**Plasmodium falciparum PF3D7_1127000, Protein phosphatase, putative**

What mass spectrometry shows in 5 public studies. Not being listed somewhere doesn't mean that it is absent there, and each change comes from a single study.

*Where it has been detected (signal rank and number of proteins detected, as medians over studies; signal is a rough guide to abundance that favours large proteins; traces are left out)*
gametocytes	rank 420 of 4300 (1 study)
asexual blood stage (Plasmodium falciparum with Homo sapiens)	rank 530 of 5900 (1 study)
cultured cells (Plasmodium falciparum with Homo sapiens)	rank 430 of 2500 (1 study)
cultured cells	rank 640 of 3800 (2 studies, 580 to 690)

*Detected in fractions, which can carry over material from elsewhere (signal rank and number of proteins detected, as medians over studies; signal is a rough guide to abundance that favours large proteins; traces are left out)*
gametocytes, 35-45% sucrose fraction	rank 300 of 1700 (1 study)
gametocytes, 45-60% sucrose fraction	rank 350 of 1700 (1 study)
gametocytes, 25-35% sucrose fraction	rank 350 of 1600 (1 study)